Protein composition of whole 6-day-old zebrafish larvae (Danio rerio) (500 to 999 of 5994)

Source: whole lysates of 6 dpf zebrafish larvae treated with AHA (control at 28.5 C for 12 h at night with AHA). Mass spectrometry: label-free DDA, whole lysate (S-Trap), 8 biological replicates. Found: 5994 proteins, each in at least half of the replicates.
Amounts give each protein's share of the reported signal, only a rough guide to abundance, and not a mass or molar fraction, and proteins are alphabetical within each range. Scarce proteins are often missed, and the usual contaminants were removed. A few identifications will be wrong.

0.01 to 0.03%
Gene	Name
A0A0G2L559	Dynamin-type G domain-containing protein
A0A0G2L974	Filamin B
A0A0R4IFL5	26S proteasome non-ATPase regulatory subunit 2
A0A2R8QAS5	Actin-related protein 2/3 complex subunit 4
A0A2R8RWG9	Uncharacterized protein
aars	Alanine--tRNA ligase
ABCE1	ATP-binding cassette, sub-family E (OABP), member 1
acad9	Acyl-CoA dehydrogenase family, member 9
acadl	Long-chain specific acyl-CoA dehydrogenase, mitochondrial
acadvl	Acyl-CoA dehydrogenase very long chain
ache	Acetylcholinesterase
aclya	ATP-citrate synthase
actr2a	Actin-related protein 2
actr3	Actin-related protein 3
ADH3	S-(hydroxymethyl)glutathione dehydrogenase
adh8b	Alcohol dehydrogenase 8b
adss1	Adenylosuccinate synthetase isozyme 1
aep1	Aerolysin-like protein
agl	4-alpha-glucanotransferase
ahcyl2	Adenosylhomocysteinase-like 2b
aifm1	Apoptosis-inducing factor mitochondrion-associated 1
akr1a1	Alcohol dehydrogenase (NADP(+))
akr1b1.1	Aldo-keto reductase family 1, member B1 (aldose reductase), tandem duplicate 1
aldh1a2	Aldehyde dehydrogenase 1 family, member A2
aldh1l1	10-formyltetrahydrofolate dehydrogenase
aldh1l2	10-formyltetrahydrofolate dehydrogenase
alyref	Aly/REF export factor
anx1a	Annexin
anxa11b	Annexin
anxa13	Annexin
anxa1b	Annexin
anxa2b	Annexin
aoc2	Amine oxidase
ap1b1	AP complex subunit beta
apex1	DNA repair nuclease APEX1
arhgdia	Rho GDP dissociation inhibitor (GDI) alpha
atic	5-aminoimidazole-4-carboxamide ribonucleotide formyltransferase
atp1a2a	Sodium/potassium-transporting ATPase subunit alpha
atp1b4	Sodium/potassium-transporting ATPase subunit beta
atp5f1d	ATP synthase F1 subunit delta
atp5if1b	ATPase inhibitor B, mitochondrial
atp5j2	ATP synthase membrane subunit f
atp6v0d1	V-type proton ATPase subunit d 1
atp6v1aa	H(+)-transporting two-sector ATPase
atp6v1b2	Vacuolar proton pump subunit B
atp6v1c1a	V-type proton ATPase subunit C 1-A
basp1	Brain acid soluble protein 1 homolog
beta-snap1	N-ethylmaleimide-sensitive factor attachment protein, beta b
bin1	Bridging integrator 1b
bZ1H20.1	adducin 1 (Alpha)
bZ34G2.3	Vacuolar protein sorting-associated protein 35
c3a.1	Complement component c3a, duplicate 1
ca2	Carbonic anhydrase
cadpsb	Ca2+-dependent activator protein for secretion b
calr3	Calreticulin
calrl2	Calreticulin
camk2d	Calcium/calmodulin-dependent protein kinase
canb1	Calcineurin subunit B type 1
capn2l	Calcium-activated neutral proteinase 2
capn9	Calpain 9
capns1	Calpain, small subunit 1 a
capza1a	F-actin-capping protein subunit alpha
capza1b	F-actin-capping protein subunit alpha
cavin4a	Muscle-restricted coiled-coil protein
cavin4b	Caveolae-associated protein 4b
cb1057	Fibronectin
cb195	Glutamine synthetase
cb204	Tyrosine--tRNA ligase
cb216	Collagen-binding protein
cb273	Karyopherin (importin) beta 3
cb463	Superoxide dismutase
cb598	Fructose-bisphosphatase
cb674	Tropomyosin 3
cb714	Sodium/potassium-transporting ATPase subunit beta
cb75	RAB2A, member RAS oncogene family
cb870	Glutathione transferase
cb880	(S)-3-amino-2-methylpropionate transaminase
cbr1	Carbonyl reductase 1
cbr1l	Carbonyl reductase 1-like
cct2	Chaperonin-containing TCP1, subunit 2 (beta)
cd81	Tetraspanin
CH211-265P12.8	26S proteasome AAA-ATPase subunit RPT3
chd4b	DNA helicase
chunp6890	V-type proton ATPase subunit H
chunp6919	Histone deacetylase 1
chunp6933	Ribosomal protein S5
ck2a1	Casein kinase 2 alpha 1
ckmt2b	Creatine kinase
cmpk	UMP-CMP kinase
CN2	Carnosine dipeptidase 2
cndp1	
col14a1b	Collagen, type XIV, alpha 1b
col18a1a	Collagen type XVIII alpha 1 chain a
col1a1b	Collagen, type I, alpha 1b
col7a1	Collagen, type VII, alpha 1
copb2	Coatomer subunit beta'
coro1ca	Coronin-1C-A
cpne3	Copine I
CRMP-3	Dihydropyrimidinase-like 4
crmp1	Collapsin response mediator protein 1
CRTAC-2	Cartilage acidic protein 1a
cse1l	Exportin-2
ctbp1	C-terminal-binding protein 1
ctbp2a	C-terminal-binding protein 2a
ctnna1	Catenin alpha-1
ctrb1	Chymotrypsinogen B1
ctsl1a	Cathepsin La
D3	Inosine-5'-monophosphate dehydrogenase
dars1	Aspartate--tRNA ligase, cytoplasmic
ddb1	DNA damage-binding protein 1
ddost	Dolichyl-diphosphooligosaccharide--protein glycosyltransferase 48 kDa subunit
ddx39b	RNA helicase
ddx3xb	RNA helicase
dhx9	DEAH box protein 9
dkc1	H/ACA ribonucleoprotein complex subunit DKC1
DKEY-235I4.1	Inter-alpha-trypsin inhibitor heavy chain 2
dlat	Acetyltransferase component of pyruvate dehydrogenase complex
dlst	Dihydrolipoyllysine-residue succinyltransferase component of 2-oxoglutarate dehydrogenase complex, mitochondrial
DMbeta2	Glycoprotein M6Ab
dmd	Dystrophin
dpf1	D4, zinc and double PHD fingers family 1
dspb	Desmoplakin-B
dspg3	Epiphycan
DUF140	FACT complex subunit
DYL2	Dynein light chain
eci1	Enoyl-CoA delta isomerase 1
eef1b2	Elongation factor 1-beta
eftud2	116 kDa U5 small nuclear ribonucleoprotein component
ehd1	EH-domain containing 1
eif2s1	Eukaryotic translation initiation factor 2 subunit 1
eif2s3	Eukaryotic translation initiation factor 2 subunit 3
eif3b	Eukaryotic translation initiation factor 3 subunit B
eif3c	Eukaryotic translation initiation factor 3 subunit C
eif3ea	Eukaryotic translation initiation factor 3 subunit E-A
eif3f	Eukaryotic translation initiation factor 3, subunit F
eif3l	Eukaryotic translation initiation factor 3 subunit L
eif4a3	RNA helicase
elavl4	ELAV-like protein
eno3	2-phospho-D-glycerate hydro-lyase
epcam	Epithelial cell adhesion molecule
eprs	Glutamyl-tRNA synthetase
etf1	Eukaryotic peptide chain release factor subunit 1
etfb	Electron transfer flavoprotein subunit beta
EWSR1	EWS RNA-binding protein 1a
fa11g05	TAF15 RNA polymerase II, TATA box-binding protein (TBP)-associated factor
fa14e09	Myg1 exonuclease
fa14h03	Complement component 1 Q subcomponent-binding protein, mitochondrial
fa93d05	60S ribosomal protein L30
fa95a02	40S ribosomal protein S12
fabp1b.1	Fatty acid binding protein 1-B.1
fabp2	Fatty acid-binding protein 2
fb19a06	Heterogeneous nuclear ribonucleoprotein H1,-like
fb37h04	Proliferation-associated 2G4, b
fb37h12	Branched-chain-amino-acid aminotransferase
fb38f06	D-3-phosphoglycerate dehydrogenase
fb39h07	Protein arginine methyltransferase 1
fb54c08	RNA helicase
fb58d08	Cystathionine gamma-lyase
fb58f02	4-hydroxyphenylpyruvate dioxygenase
fb58f05	S-formylglutathione hydrolase
fb68a12	Catalase
fb80f04	Glyoxylate reductase/hydroxypyruvate reductase b
fb92f05	LIM and SH3 domain protein 1
fc04h11	Beta-hexosaminidase
fc05c02	Serine/threonine-protein phosphatase
fc07b09	Host cell factor C1b
fc34f08	Proteasome (Prosome, macropain) 26S subunit, non-ATPase, 12
fc52g02	Calcium-binding protein 39-like
fd07f11	Clathrin heavy chain
fd15c02	Phosphoglycerate mutase
fd36h02	Heterogeneous nuclear ribonucleoprotein A/Bb
fi03d03	6-phosphogluconate dehydrogenase, decarboxylating
fj46e08	Serine/threonine-protein phosphatase
fj55e05	Enoyl CoA hydratase, short chain, 1, mitochondrial
fk84a07	Arp2/3 complex 34 kDa subunit
flnca	Filamin C, gamma a (actin-binding protein 280)
fmoda	Fibromodulin
fscn1a	Fascin
fth1	Ferritin
fthl28	Ferritin
fubp3	Far upstream element (FUSE)-binding protein 3
fuca1.1	Alpha-L-fucosidase
ganab	Glucosidase, alpha
gars1	Diadenosine tetraphosphate synthetase
gcat	Glycine C-acetyltransferase
gcn1	GCN1 activator of EIF2AK4
glrx3	Glutaredoxin 3
gna13b	Guanine nucleotide-binding protein (G protein), alpha 13b
gnai2l	Guanine nucleotide binding protein (G protein), alpha inhibiting activity polypeptide 2
gnb3	Gnb3 protein
gpt	Alanine aminotransferase 2-like
gsnl	Actin-depolymerizing factor
gstR1	Glutathione S-transferase rho
hadh2	Hsd17b10 protein
hadha	Enoyl-CoA hydratase
hadhsc	Hydroxyacyl-CoA dehydrogenase
hapln1b	Hyaluronan and proteoglycan link protein 1b
HBP	High density lipoprotein-binding protein a
hibadhb	3-hydroxyisobutyrate dehydrogenase
hm:zeh1094	RAN-binding protein 1
hm:zehl0637	Peroxiredoxin-1
hm:zehn0716	Myosin-binding protein C3
hm:zehn1116	Protein S100
hm:zehn2160	Metavinculin
hmn	Glutamine--fructose-6-phosphate transaminase (isomerizing)
hnrnpa1b	Heterogeneous nuclear ribonucleoprotein A1b
hnrnpl	Heterogeneous nuclear ribonucleoprotein L2
hnrnpr	Heterogeneous nuclear ribonucleoprotein R
hnrpa0l	Heterogeneous nuclear ribonucleoprotein A0,-like
hnrpdl	Heterogeneous nuclear ribonucleoprotein D-like
hnrpk	Heterogeneous nuclear ribonucleoprotein K
hsdl2	Hydroxysteroid dehydrogenase-like protein 2
hsp90a.1	Heat shock protein HSP 90-alpha 1
hspa4b	Heat shock 70 kDa protein 4
HuC	ELAV-like protein
huwe1	HECT-type E3 ubiquitin transferase
hyou1	Hypoxia up-regulated protein 1
iars1	Isoleucyl-tRNA synthetase
Icn2	Protein S100
im:2639158	RNA helicase
im:6900881	Cytochrome b-c1 complex subunit 7
im:6906298	Si:dkey-251i10.2
im:7138121	DNA topoisomerase 2
im:7138781	Tyrosine 3-monooxygenase/tryptophan 5-monooxygenase activation protein, epsilon polypeptide 2
im:7142962	Small nuclear ribonucleoprotein polypeptide A'
im:7145554	Medium-chain acyl-CoA ligase ACSF2, mitochondrial
im:7149850	Complex I-49kD
im:7151680	Malic enzyme
iqgap1	IQ motif-containing GTPase-activating protein 1
irp1	Citrate hydro-lyase
itih3b.2	Zgc:112265
ivd	Butyryl-CoA dehydrogenase
jupa	Junction plakoglobin
kars	Lysine--tRNA ligase
khsrp	KH-type-splicing regulatory protein
lbr	3-beta-hydroxysterol Delta (14)-reductase
ldb3a	Cypher/ZASP splice variant 2 gamma
lgals2b	Galectin
lgals3b	Galectin
lmna	Lamin A
LOC100605420	60S ribosomal protein L38
LOC103043048	RAB7, member RAS oncogene family
LOC107572061	Ubiquitin-conjugating enzyme E2 variant 1
LOC107596616	Ribonucloprotein
LOC107660730	ZRAB1B, member RAS oncogene family a
LOC107666752	Proteasome subunit alpha type
LOC107701517	Proteasome subunit alpha type
LOC109060899	Actin-related protein 1, centractin
LOC109113719	Thymosin beta
LOC115397002	Tubulin beta chain
LOC115818049	Small ubiquitin-related modifier
lta4h	Leukotriene A(4) hydrolase
lum	Lumican
mapre1b	Microtubule-associated protein RP/EB family member 1
mapta	Microtubule-associated protein
mg:bb03b10	Complex III subunit 8
mg:cb02g011	Myosin heavy chain 7
MGC174082	Cystatin 14a, tandem duplicate 2
mri1	Methylthioribose-1-phosphate isomerase
mt-co2	Cytochrome c oxidase subunit 2
mthfd1b	C-1-tetrahydrofolate synthase, cytoplasmic
mut	Methylmalonyl-CoA isomerase
myef2	Myelin expression factor 2
myh10	Myosin, heavy chain 10, non-muscle
myl6	Myosin, light chain 6, alkali, smooth muscle and non-muscle
myl9	Myosin, light chain 9b, regulatory
myo1cb	Myosin Ic, paralog b
myo5aa	Myosin VAa
myo6a	Unconventional myosin-6
myoz1b	Myozenin 1b
nampta	Nicotinamide phosphoribosyltransferase
napba	N-ethylmaleimide-sensitive factor attachment protein, beta a
nars1	Asparagine--tRNA ligase
ndrg1a-2	N-myc downstream regulated gene 1 protein, ndrg1
ndufa10	NADH dehydrogenase [ubiquinone] 1 alpha subcomplex subunit 10, mitochondrial
ndufa4l	NADH dehydrogenase (Ubiquinone) 1 alpha subcomplex 4, like
ndufa9	NADH:ubiquinone oxidoreductase subunit A9a
ndufs3	Complex I-30kD
nectin1b	Nectin cell adhesion molecule 1b
nid1a	Nidogen 1a
NOP5/NOP58	NOP58 ribonucleoprotein homolog (yeast)
nop56	Nucleolar protein 56
npepl1	Aminopeptidase-like 1
nsfl1c	NSFL1 cofactor p47
nucks1	Nuclear casein kinase and cyclin-dependent kinase substrate 1
ola1	Obg-like ATPase 1
oxct1a	Succinyl-CoA:3-ketoacid-coenzyme A transferase
pa2g4	Novel protein similar to human proliferation-associated 2G4 protein (PA2G4)
pah	Phe-4-monooxygenase
PAI-RBP1	SERPINE1 mRNA-binding protein 1a
paics	AIR carboxylase
park7	Parkinson disease protein 7 homolog
parp1	Poly [ADP-ribose] polymerase 1
pcca	Propanoyl-CoA:carbon dioxide ligase subunit alpha
pde6c	Phosphodiesterase
pdia6	Protein disulfide-isomerase A6
pdia7	Protein disulfide-isomerase
pds5b	PDS5 cohesin-associated factor B
pfkpa	ATP-dependent 6-phosphofructokinase
phb2	Prohibitin
pmpcb	
prdx5	Peroxiredoxin-5
prp19	Pre-mRNA-processing factor 19
prx	Periaxin
prxl2b	Prostamide/prostaglandin F synthase
psma5	Proteasome subunit alpha type
psmb1	Proteasome subunit beta type-1
psmb5	Proteasome subunit beta
psmb6	Proteasome subunit beta
psmd11b	26S proteasome non-ATPase regulatory subunit 11B
psmd14	26S proteasome regulatory subunit RPN11
psmd6	26S proteasome non-ATPase regulatory subunit 6
ptgr1	15-oxoprostaglandin 13-reductase
ptmab	Prothymosin alpha-B
puf60b	Poly(U)-binding-splicing factor PUF60-B
purb	Transcriptional regulator protein Pur-beta
pvalb7	Parvalbumin-7
PYCa	Pyruvate carboxylase
rab11al	RAB11a, member RAS oncogene family,-like
rap1b	Ras-related protein Rap-1b
rbb4l	Retinoblastoma-binding protein 4,-like
rbmx	RNA-binding motif protein, X chromosome
rcc2	Protein RCC2 homolog
rcv1a	Recoverin a
rdh5	Retinol dehydrogenase 5 (11-cis/9-cis)
rgr1	Retinal G protein-coupled receptor a
rhoaa	Rho-related GTP-binding protein RhoA-A
rpe65b	All-trans-retinyl ester 13-cis isomerohydrolase
rpl10	60S ribosomal protein L10
rpl14	60S ribosomal protein L14
rpl19	Large ribosomal subunit protein eL19
rpl24	60S ribosomal protein L24
rpl34	Large ribosomal subunit protein eL34
rpl36	Large ribosomal subunit protein eL36
rpl36a	60S ribosomal protein L36a
rpn2	Dolichyl-diphosphooligosaccharide--protein glycosyltransferase subunit 2
RpP1	60S acidic ribosomal protein P2
rps21	Small ribosomal subunit protein eS21
rps28	Small ribosomal subunit protein eS28
rs1	Retinoschisin 1a
rtn4	Reticulon
ruvbl2	RuvB-like 2
sarnp	SAP domain-containing ribonucleoprotein
sars1	Serine--tRNA ligase, cytoplasmic
sdhb	Succinate dehydrogenase [ubiquinone] iron-sulfur subunit, mitochondrial
sept2	Septin 2
sept6	Septin
sept7a	Septin
sf3b1	Splicing factor 3b, subunit 1
sf3b3	Splicing factor 3B subunit 3
sfrs2	Serine/arginine-rich splicing factor 2
SFRS5	Serine and arginine-rich-splicing factor 5a
sfxn3	Sidoreflexin
sh3gl2	SH3 domain-containing GRB2-like 2a, endophilin A1
shmt2	Glycine hydroxymethyltransferase
si:busm1-132m23.1	Talin 2a
si:ch211-147c1.2	EH-domain-containing 3
si:ch211-153b23.5	Si:ch211-153b23.5
si:ch211-182p11.1	
si:ch211-212c13.8	Si:ch211-212c13.8
si:ch211-239j9.2	Cytochrome c oxidase subunit 6C
si:ch211-243g18.2	Si:ch211-243g18.2
si:ch211-62a1.3	
si:ch73-233f7.8	
si:dkey-108k21.14	Si:dkey-108k21.14
si:dkey-211m23.2	Collagen, type XXVIII, alpha 2a
si:dkey-234n3.1	Nck-associated protein 1
si:dkey-72l14.9	EF-hand domain family, member D2
si:dkey-90n12.3	Synapsin I
si:dkey-97o5.5	Nucleoprotein TPR
Sk-Tmod	Sk-tropomodulin
slc12a5a	Solute carrier family 12 member 5a
slc12a5b	Solute carrier family 12 member 5b
slc4a10a	Anion exchange protein
smyhc2	Slow myosin heavy chain 2
sncgb	Synuclein, gamma b (breast cancer-specific protein 1)
Snrpn	Small nuclear ribonucleoprotein-associated protein
srsf6b	Serine and arginine-rich-splicing factor 6b
ssr1	Signal sequence receptor subunit alpha
ssuh2	Protein SSUH2 homolog
stt3a	Dolichyl-diphosphooligosaccharide--protein glycotransferase
suclg1	Succinate--CoA ligase
suclg2	Succinate--CoA ligase
sult6b1	Sulfotransferase 6B1
sv2a	Synaptic vesicle glycoprotein 2A
syp	Synaptophysin a
syt1	Synaptotagmin
tardbpa	TAR DNA-binding protein 43
tardbpb	TAR DNA-binding protein 43
tars1	Threonyl-tRNA synthetase
tgm1l1	Transglutaminase 1-like 1
tgm2a	Transglutaminase 2, C polypeptide A
TIP49	RuvB-like helicase
tmem38a	Trimeric intracellular cation channel type A
tmpob	Thymopoietin b
tnni1al	Troponin 1
tnnt	Fast skeletal muscle troponin T
tnnt2d	Troponin T2d, cardiac
tpt1	Translationally-controlled tumor protein homolog
tuba8l5	Tubulin alpha chain
txnl1	Thioredoxin-like 1
ube2l3	Ubiquitin-conjugating enzyme E2L 3b
Ugp2	UTP--glucose-1-phosphate uridylyltransferase
unm_tf212	CCT-epsilon
uox	Uricase
usp14	Ubiquitin carboxyl-terminal hydrolase
usp7	Ubiquitin carboxyl-terminal hydrolase 7
vamp3	Vesicle-associated membrane protein 3 (cellubrevin)
vcanb	Versican b
vclb	Metavinculin
vim	Vimentin
vps11	Vacuolar protein sorting-associated protein 11 homolog
wu:fa02h03	Calsequestrin
wu:fa06b05	Ubiquitin carboxyl-terminal hydrolase
wu:fa09g12	Spectrin beta chain
wu:fa12a02	V-type proton ATPase subunit G
wu:fa55c11	Fibrinogen beta chain
wu:fa66b02	40S ribosomal protein S24
wu:fa91f03	40S ribosomal protein S26
wu:fa93f04	40S ribosomal protein S15
wu:fb11d10	Proteasome subunit beta
wu:fb13h07	60S ribosomal protein L21
wu:fb17f11	Sjogren syndrome antigen B (Autoantigen La)
wu:fb18b07	Peptidylprolyl isomerase D
wu:fb20a07	Thioredoxin domain-containing 5
wu:fb34e11	Collagen, type XI, alpha 1a
wu:fb39a02	Proteasome 26S subunit, ATPase 3
wu:fb60b05	Complement component C9
wu:fb61d08	Clathrin light chain
wu:fb64b04	Dipeptidyl peptidase 3
wu:fb70d03	Programmed cell death 6-interacting protein
wu:fb73g02	U2 snRNP auxiliary factor large subunit
wu:fb74b01	Thimet oligopeptidase 1
wu:fb80c09	Dynamin-type G domain-containing protein
wu:fb98b08	RAB5C, member RAS oncogene family
wu:fc01f01	NADH dehydrogenase [ubiquinone] flavoprotein 1, mitochondrial
wu:fc06h04	Alpha A crystallin
wu:fc12b10	Karyopherin (importin) beta 1
wu:fc19f05	Heterogeneous nuclear ribonucleoprotein K
wu:fc52f04	A kinase (PRKA) anchor protein 8-like
wu:fc85c10	26S protease regulatory subunit S10B
wu:fd15g02	ST13 Hsp70-interacting protein
wu:fd16e04	MICOS complex subunit MIC60
wu:fd55e12	D-arabinitol 2-dehydrogenase [ribulose-forming]
wu:fd60d11	Reticulon
wu:fe05d10	Proteasome subunit alpha type
wu:fi03c01	Proteasome (Prosome, macropain) 26S subunit, non-ATPase, 7 (Mov34 homolog)
wu:fi32a11	Uncharacterized protein LOC550501 precursor
wu:fk93e03	Actin-related protein 2/3 complex subunit
wu:fq41a10	Si:dkey-276j7.1
xpo1a	Exportin 1 (CRM1 homolog, yeast) a
ybx1	Y-box-binding protein 1
ywhaq	Tyrosine 3-monooxygenase/tryptophan 5-monooxygenase activation protein, theta polypeptide a
zgc:100851	Sidoreflexin
zgc:100941	Malic enzyme
zgc:101761	Guanine nucleotide-binding protein (G protein), alpha 11b (Gq class)
zgc:103688	Small nuclear ribonucleoprotein G
zgc:109968	Protein kinase C and casein kinase substrate in neurons protein 1
zgc:109973	Activated RNA polymerase II transcriptional coactivator p15
zgc:110298	ATP-dependent 6-phosphofructokinase
zgc:110339	
zgc:110670	Prolyl endopeptidase
zgc:112359	160 kDa neurofilament protein
zgc:114044	Proteasome subunit alpha type
zgc:114176	Acbd7 protein
zgc:114188	40S ribosomal protein S17
zgc:123103	Zgc:123103
zgc:123199	Synapsin IIb
zgc:136952	Ribosomal protein L32
zgc:152830	
zgc:153129	Cystatin 14b, tandem duplicate 1
zgc:154095	Creatine kinase
zgc:158799	cAMP-dependent protein kinase
zgc:158846	
zgc:162944	Uncharacterized protein LOC569993
zgc:194528	Cytoplasmic FMR1-interacting protein
zgc:55442	S-adenosylmethionine synthase
zgc:55524	V-type proton ATPase subunit D
zgc:55813	Solute carrier family 3 member 2b
zgc:56235	Voltage-dependent anion-selective channel protein 3
zgc:56377	26S proteasome non-ATPase regulatory subunit 13
zgc:56380	Isocitrate dehydrogenase
zgc:63701	Glycogen [starch] synthase
zgc:63995	26S proteasome AAA-ATPase subunit RPT1
zgc:64070	Sorcin
zgc:65936	Ribosomal protein S10
zgc:66109	S-antigen
zgc:73210	Lysophospholipase 2
zgc:73360	Novel protein (Zgc:73360)
zgc:77049	EH-domain-containing 1a
zgc:77262	RNA-binding protein 14
zgc:85813	Propionyl-CoA carboxylase subunit beta
zgc:86647	Isocitrate dehydrogenase
zgc:86762	26S proteasome non-ATPase regulatory subunit 8
zgc:86841	Prohibitin
zgc:92282	Proteasome subunit beta
zgc:92716	Proteasome subunit alpha type
zgc:92726	Proteasome subunit alpha type
zgc:92739	2-iminobutanoate/2-iminopropanoate deaminase
zgc:92888	Annexin